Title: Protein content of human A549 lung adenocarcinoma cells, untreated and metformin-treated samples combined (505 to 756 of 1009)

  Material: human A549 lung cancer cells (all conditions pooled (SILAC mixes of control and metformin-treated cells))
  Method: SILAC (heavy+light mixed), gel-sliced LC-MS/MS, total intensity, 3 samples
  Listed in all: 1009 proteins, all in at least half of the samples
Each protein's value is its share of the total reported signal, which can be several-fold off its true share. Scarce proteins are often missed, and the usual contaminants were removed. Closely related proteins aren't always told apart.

gene_name	description	share (ppm)	found_in
RPL10/RPL10L	Large ribosomal subunit protein uL16	99	3/3
SEC24C	Protein transport protein Sec24C	99	3/3
ITPA	Inosine triphosphate pyrophosphatase	99	3/3
PHB1	Prohibitin 1	97	3/3
LUC7L2/FMC1	Putative RNA-binding protein Luc7-like 2	97	3/3
SSRP1	FACT complex subunit SSRP1	96	3/3
PTGES3	Prostaglandin E synthase 3	95	3/3
HNRNPUL1	Heterogeneous nuclear ribonucleoprotein U-like protein 1	95	3/3
DDX46	Probable ATP-dependent RNA helicase DDX46	94	3/3
RPS6KA3	Ribosomal protein S6 kinase alpha-3	93	3/3
BUB3	Mitotic checkpoint protein BUB3	93	3/3
GSTK1	Glutathione S-transferase kappa 1	93	3/3
MTCH2	Mitochondrial carrier homolog 2	93	3/3
NDUFB11	NADH dehydrogenase [ubiquinone] 1 beta subcomplex subunit 11, mitochondrial	92	3/3
IMPDH2	Inosine-5'-monophosphate dehydrogenase 2	91	3/3
STK24	Serine/threonine-protein kinase 24	91	3/3
ANXA11	Annexin A11	91	3/3
DDX5	Probable ATP-dependent RNA helicase DDX5	90	3/3
FLII	Protein flightless-1 homolog	90	3/3
PPA2	Inorganic pyrophosphatase 2, mitochondrial	90	3/3
RTCB	RNA-splicing ligase RtcB homolog	89	2/3
PLOD2	Procollagen-lysine,2-oxoglutarate 5-dioxygenase 2	89	3/3
PRRC2A	Protein PRRC2A	89	3/3
HMOX1	Heme oxygenase 1	89	3/3
SEPTIN2	Septin-2	88	3/3
AGR2	Anterior gradient protein 2 homolog	87	3/3
MTDH	Protein LYRIC	87	3/3
PTMA	Prothymosin alpha	87	3/3
PYCR1	Pyrroline-5-carboxylate reductase 1, mitochondrial	87	3/3
SLC1A5	Neutral amino acid transporter B(0)	86	3/3
ESD	S-formylglutathione hydrolase	86	2/3
EIF4B	Eukaryotic translation initiation factor 4B	85	3/3
XPO1	Exportin-1	85	3/3
DDOST	Dolichyl-diphosphooligosaccharide--protein glycosyltransferase 48 kDa subunit	85	3/3
GLB1	Beta-galactosidase	85	3/3
NIBAN2	Protein Niban 2	84	3/3
PDAP1	28 kDa heat- and acid-stable phosphoprotein	84	3/3
ACAT1	Acetyl-CoA acetyltransferase, mitochondrial	83	3/3
TARS1	Threonine--tRNA ligase 1, cytoplasmic	83	3/3
RNPEP	Aminopeptidase B	82	3/3
RPS23	Small ribosomal subunit protein uS12	82	3/3
CPLX2	Complexin-2	81	3/3
PUF60	Poly(U)-binding-splicing factor PUF60	81	3/3
QDPR	Dihydropteridine reductase	81	2/3
PLIN3	Perilipin-3	80	3/3
ALDH9A1	4-trimethylaminobutyraldehyde dehydrogenase	80	3/3
DNAJA1	DnaJ homolog subfamily A member 1	79	3/3
PDHB	Pyruvate dehydrogenase E1 component subunit beta, mitochondrial	79	3/3
ITGA3	Integrin alpha-3	79	2/3
OTUB1	Ubiquitin thioesterase OTUB1	78	3/3
UBE2L3/UBE2L5	Ubiquitin-conjugating enzyme E2 L3	77	3/3
NAP1L4	Nucleosome assembly protein 1-like 4	77	3/3
ABCC1	Multidrug resistance-associated protein 1	77	3/3
C11orf98	Uncharacterized protein C11orf98	76	3/3
DSP	Desmoplakin	75	2/3
EPB41L2	Band 4.1-like protein 2	75	3/3
PSMC3	26S proteasome regulatory subunit 6A	75	3/3
EIF3E	Eukaryotic translation initiation factor 3 subunit E	75	3/3
ARCN1	Coatomer subunit delta	74	3/3
SORD	Sorbitol dehydrogenase	74	3/3
GFPT1	Glutamine--fructose-6-phosphate aminotransferase [isomerizing] 1	74	3/3
SDHA	Succinate dehydrogenase [ubiquinone] flavoprotein subunit, mitochondrial	74	3/3
TOMM70	Mitochondrial import receptor subunit TOM70	74	3/3
SNX1	Sorting nexin-1	74	3/3
CCAR2	Cell cycle and apoptosis regulator protein 2	74	3/3
GBE1	1,4-alpha-glucan-branching enzyme	74	2/3
KARS1	Lysine--tRNA ligase	74	2/3
ATL3	Atlastin-3	73	3/3
CFL2	Cofilin-2	73	3/3
ACO2	Aconitate hydratase, mitochondrial	73	3/3
PSMB4	Proteasome subunit beta type-4	73	3/3
SF1	Splicing factor 1	72	3/3
SRP68	Signal recognition particle subunit SRP68	72	3/3
RPL27A	Large ribosomal subunit protein uL15	72	3/3
ACTR1A	Alpha-centractin	71	3/3
CAST	Calpastatin	71	3/3
STAT3	Signal transducer and activator of transcription 3	71	3/3
CDV3	Protein CDV3 homolog	70	3/3
EIF1AX/EIF1AY	Eukaryotic translation initiation factor 1A, X-chromosomal	70	3/3
CKAP5	Cytoskeleton-associated protein 5	70	3/3
HSD17B10	3-hydroxyacyl-CoA dehydrogenase type-2	69	2/3
PSMD14	26S proteasome non-ATPase regulatory subunit 14	69	3/3
EEF1E1	Eukaryotic translation elongation factor 1 epsilon-1	69	3/3
TPT1	Translationally-controlled tumor protein	69	3/3
AP2A1	AP-2 complex subunit alpha-1	69	3/3
AHNAK2	Protein AHNAK2	69	3/3
ME1	NADP-dependent malic enzyme	67	3/3
GAA	Lysosomal alpha-glucosidase	66	3/3
HSD17B12	Very-long-chain 3-oxoacyl-CoA reductase	66	3/3
TFG	Protein TFG	66	3/3
WASHC5	WASH complex subunit 5	66	2/3
ALDH1B1	Aldehyde dehydrogenase X, mitochondrial	66	3/3
PSMD6	26S proteasome non-ATPase regulatory subunit 6	66	3/3
PSMC4	26S proteasome regulatory subunit 6B	66	2/3
FAM107B	Protein FAM107B	66	3/3
DARS1	Aspartate--tRNA ligase, cytoplasmic	65	3/3
RPL22	Large ribosomal subunit protein eL22	65	3/3
EIF3L	Eukaryotic translation initiation factor 3 subunit L	65	2/3
ANP32A	Acidic leucine-rich nuclear phosphoprotein 32 family member A	65	3/3
AP1G1	AP-1 complex subunit gamma-1	64	3/3
USP14	Ubiquitin carboxyl-terminal hydrolase 14	63	2/3
SEPTIN11	Septin-11	63	3/3
TCERG1	Transcription elongation regulator 1	63	3/3
BCAT2	Branched-chain-amino-acid aminotransferase, mitochondrial	63	3/3
BCAM	Basal cell adhesion molecule	62	2/3
ACOT2/ACOT1	Acyl-coenzyme A thioesterase 2, mitochondrial	62	3/3
GSN	Gelsolin	62	3/3
RAB1A	Ras-related protein Rab-1A	62	3/3
CTNND1	Catenin delta-1	62	3/3
FH	Fumarate hydratase, mitochondrial	62	3/3
UBE2M	NEDD8-conjugating enzyme Ubc12	61	3/3
SNX12	Sorting nexin-12	61	3/3
GMFB/GMFG	Glia maturation factor beta	61	3/3
TPM1	Tropomyosin alpha-1 chain	61	2/3
EIF5	Eukaryotic translation initiation factor 5	60	3/3
ADSL	Adenylosuccinate lyase	60	3/3
STRAP	Serine-threonine kinase receptor-associated protein	59	3/3
BROX	BRO1 domain-containing protein BROX	59	3/3
DHX15	ATP-dependent RNA helicase DHX15	59	3/3
ALDH18A1	Delta-1-pyrroline-5-carboxylate synthase	59	3/3
YWHAH	14-3-3 protein eta	59	3/3
RBMX/RBMXL1	RNA-binding motif protein, X chromosome	59	3/3
DDX6	Probable ATP-dependent RNA helicase DDX6	59	3/3
TKFC	Triokinase/FMN cyclase	59	2/3
CACYBP	Calcyclin-binding protein	59	3/3
ABHD14B	Putative protein-lysine deacylase ABHD14B	59	3/3
JUP	Junction plakoglobin	59	3/3
RAD50	DNA repair protein RAD50	58	3/3
COPZ1	Coatomer subunit zeta-1	58	3/3
EIF4G2	Eukaryotic translation initiation factor 4 gamma 2	58	3/3
CNPY2	Protein canopy homolog 2	58	2/3
NDUFB10	NADH dehydrogenase [ubiquinone] 1 beta subcomplex subunit 10	58	3/3
ITGAV	Integrin alpha-V	57	3/3
NSF	Vesicle-fusing ATPase	57	3/3
NAP1L1	Nucleosome assembly protein 1-like 1	57	3/3
IST1	IST1 homolog	56	3/3
GLO1	Lactoylglutathione lyase	55	3/3
CA12	Carbonic anhydrase 12	55	3/3
DYNC1I2	Cytoplasmic dynein 1 intermediate chain 2	55	2/3
EIF3I	Eukaryotic translation initiation factor 3 subunit I	54	3/3
BCLAF1	Bcl-2-associated transcription factor 1	54	3/3
EIF3G	Eukaryotic translation initiation factor 3 subunit G	54	3/3
MAP2K2	Dual specificity mitogen-activated protein kinase kinase 2	54	3/3
HNRNPL	Heterogeneous nuclear ribonucleoprotein L	54	3/3
NDUFS2	NADH dehydrogenase [ubiquinone] iron-sulfur protein 2, mitochondrial	53	3/3
HIBADH	3-hydroxyisobutyrate dehydrogenase, mitochondrial	53	3/3
TAF15	TATA-binding protein-associated factor 2N	53	3/3
LMNB1	Lamin-B1	53	2/3
ACSL3	Fatty acid CoA ligase Acsl3	53	3/3
SUPT16H	FACT complex subunit SPT16	52	3/3
RUVBL2	RuvB-like 2	51	2/3
MBOAT7	Membrane-bound acylglycerophosphatidylinositol O-acyltransferase MBOAT7	51	3/3
DNAJA2	DnaJ homolog subfamily A member 2	51	2/3
ATXN2L	Ataxin-2-like protein	51	3/3
EPB41L1	Band 4.1-like protein 1	51	3/3
PSPC1	Paraspeckle component 1	51	2/3
TMPO	Lamina-associated polypeptide 2, isoforms beta/gamma	50	2/3
ABCF1	ATP-binding cassette sub-family F member 1	50	3/3
PCK2	Phosphoenolpyruvate carboxykinase [GTP], mitochondrial	50	3/3
EIF5B	Eukaryotic translation initiation factor 5B	50	3/3
ARHGAP1	Rho GTPase-activating protein 1	49	3/3
HUWE1	E3 ubiquitin-protein ligase HUWE1	49	2/3
FEN1	Flap endonuclease 1	48	3/3
RHOG	Rho-related GTP-binding protein RhoG	48	3/3
CAT	Catalase	47	3/3
TIMM50	Mitochondrial import inner membrane translocase subunit TIM50	47	3/3
CHORDC1	Cysteine and histidine-rich domain-containing protein 1	47	3/3
GATD3	Glutamine amidotransferase-like class 1 domain-containing protein 3, mitochondrial	46	2/3
RPL31	Large ribosomal subunit protein eL31	45	2/3
SNRPB/SNRPN	Small nuclear ribonucleoprotein-associated proteins B and B'	45	3/3
NHERF1	Na(+)/H(+) exchange regulatory cofactor NHE-RF1	45	3/3
SCRN1	Secernin-1	44	2/3
RAP1B/RAP1BL/RAP1A	Ras-related protein Rap-1b	44	3/3
PRPS1/PRPS1L1	Ribose-phosphate pyrophosphokinase 1	44	3/3
TPP1	Tripeptidyl-peptidase 1	43	3/3
TMEM70	Transmembrane protein 70, mitochondrial	43	3/3
PSMB5	Proteasome subunit beta type-5	43	3/3
NTPCR	Cancer-related nucleoside-triphosphatase	42	3/3
DDX3X/DDX3Y	ATP-dependent RNA helicase DDX3X	42	3/3
ARF5	ADP-ribosylation factor 5	42	3/3
RNH1	Ribonuclease inhibitor	42	3/3
RBM39	RNA-binding protein 39	42	2/3
HARS1	Histidine--tRNA ligase, cytoplasmic	42	3/3
LARP1	La-related protein 1	41	2/3
NSUN2	RNA cytosine C(5)-methyltransferase NSUN2	41	3/3
HNRNPUL2	Heterogeneous nuclear ribonucleoprotein U-like protein 2	40	3/3
NPC2	NPC intracellular cholesterol transporter 2	40	3/3
STOML2	Stomatin-like protein 2, mitochondrial	40	2/3
TRIM28	Transcription intermediary factor 1-beta	39	2/3
ARPC3	Actin-related protein 2/3 complex subunit 3	39	3/3
ACAA2	3-ketoacyl-CoA thiolase, mitochondrial	39	2/3
ARHGEF1	Rho guanine nucleotide exchange factor 1	39	3/3
PFDN5	Prefoldin subunit 5	39	3/3
SLC25A13	Electrogenic aspartate/glutamate antiporter SLC25A13, mitochondrial	39	2/3
CNP	2',3'-cyclic-nucleotide 3'-phosphodiesterase	38	3/3
HM13	Signal peptide peptidase	38	3/3
COPA	Coatomer subunit alpha	38	3/3
CAMK2D	Calcium/calmodulin-dependent protein kinase type II subunit delta	38	3/3
THRAP3	Thyroid hormone receptor-associated protein 3	38	3/3
MDP1	Magnesium-dependent phosphatase 1	38	2/3
ARL3	ADP-ribosylation factor-like protein 3	37	3/3
DPP3	Dipeptidyl peptidase 3	37	2/3
COPG2	Coatomer subunit gamma-2	37	2/3
EEA1	Early endosome antigen 1	37	3/3
PSMB2	Proteasome subunit beta type-2	37	3/3
CHMP4B	Charged multivesicular body protein 4b	37	3/3
NRCAM	Neuronal cell adhesion molecule	36	2/3
IPO9	Importin-9	36	3/3
AGFG1	Arf-GAP domain and FG repeat-containing protein 1	36	3/3
SRP19	Signal recognition particle 19 kDa protein	36	3/3
NDUFB9	NADH dehydrogenase [ubiquinone] 1 beta subcomplex subunit 9	35	3/3
NUDCD2	NudC domain-containing protein 2	35	2/3
PYM1	Partner of Y14 and mago	35	3/3
RNF213	E3 ubiquitin-protein ligase RNF213	35	3/3
SLC25A6	ADP/ATP translocase 3	35	2/3
PAFAH1B3	Platelet-activating factor acetylhydrolase IB subunit alpha1	35	3/3
SRSF1	Serine/arginine-rich splicing factor 1	35	3/3
DAP3	Small ribosomal subunit protein mS29	35	2/3
PSMB7	Proteasome subunit beta type-7	34	3/3
PGLS	6-phosphogluconolactonase	34	3/3
PFAS	Phosphoribosylformylglycinamidine synthase	34	3/3
ACBD3	Golgi resident protein GCP60	34	2/3
DCTN1	Dynactin subunit 1	34	3/3
PTGES2	Prostaglandin E synthase 2	34	3/3
DYNC1LI2	Cytoplasmic dynein 1 light intermediate chain 2	34	3/3
GNB2/GNB4	Guanine nucleotide-binding protein G(I)/G(S)/G(T) subunit beta-2	33	3/3
TJP1	Tight junction protein 1	33	3/3
ENAH	Protein enabled homolog	33	3/3
DEK	Protein DEK	33	3/3
RAD23B	UV excision repair protein RAD23 homolog B	33	2/3
SRP14	Signal recognition particle 14 kDa protein	33	3/3
AK4	Adenylate kinase 4, mitochondrial	33	3/3
CD9	CD9 antigen	33	3/3
PPA1	Inorganic pyrophosphatase	32	3/3
NANS	N-acetylneuraminate-9-phosphate synthase	32	3/3
HEBP1	Heme-binding protein 1	32	3/3
NDUFAF2	NADH dehydrogenase [ubiquinone] 1 alpha subcomplex assembly factor 2	32	3/3
UBE2NL/UBE2N	Putative ubiquitin-conjugating enzyme E2 N-like	32	3/3
CYRIB	CYFIP-related Rac1 interactor B	32	3/3
CTNNA1	Catenin alpha-1	31	2/3
APEH	Acylamino-acid-releasing enzyme	31	3/3
NAXE	NAD(P)H-hydrate epimerase	31	3/3
TTN	Titin	31	3/3
GPX1	Glutathione peroxidase 1	31	3/3
HEXB	Beta-hexosaminidase subunit beta	30	2/3
ILK	Scaffold protein ILK	30	3/3
PDXDC1	Pyridoxal-dependent decarboxylase domain-containing protein 1	30	3/3
HMGN3/HMGN2	High mobility group nucleosome-binding domain-containing protein 3	30	3/3
YBX3	Y-box-binding protein 3	30	2/3
PSMD4	26S proteasome non-ATPase regulatory subunit 4	30	3/3
PEPD	Xaa-Pro dipeptidase	30	2/3
OPA1	Dynamin-like GTPase OPA1, mitochondrial	30	2/3